BT_0679 (Cation efflux system protein czcB), Bacteroides thetaiotaomicron

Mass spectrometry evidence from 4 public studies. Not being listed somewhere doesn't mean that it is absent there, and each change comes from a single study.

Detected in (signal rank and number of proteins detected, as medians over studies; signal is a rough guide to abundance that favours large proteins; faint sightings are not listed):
* cultured cells  #600 of 1900 (4 studies, 300 to 1100)
* cultured cells (Bacteroides thetaiotaomicron with Agathobacter rectalis)  #1100 of 2000 (1 study)

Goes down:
* Bacteroides thetaiotaomicron VPI-5482 cultures in minimal medium; soy protein vs glucose as sole carbon source: 2.1-fold (n=3)
* whole cells of Bacteroides thetaiotaomicron VPI-5482; rokA (glucokinase) deletion vs wild type: 2.9-fold (n=5)
* whole cells of Bacteroides thetaiotaomicron VPI-5482; rokA deletion in ppGpp0 background vs ppGpp0 alone: 3.2-fold (n=6)